## PA14_07850 (Putative binding protein component of ABC transporter) in Pseudomonas aeruginosa

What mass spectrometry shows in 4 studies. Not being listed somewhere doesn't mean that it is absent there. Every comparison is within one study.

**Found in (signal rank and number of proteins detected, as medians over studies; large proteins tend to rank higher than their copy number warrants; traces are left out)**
  pellicle biofilm: rank 1100 of 1800 (1 study)
  cultured cells: rank 1500 of 2700 (3 studies, 1200 to 2200)

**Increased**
  nutrient-replete growth vs 48 h nitrogen starvation, in Pseudomonas aeruginosa UCBPP-PA14 cells in MOPS minimal medium: 2.9-fold (n=4)

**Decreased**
  10 µM calprotectin vs untreated, in Pseudomonas aeruginosa PA14 cells grown in metal-replete chemically defined medium: 1.8-fold (n=5)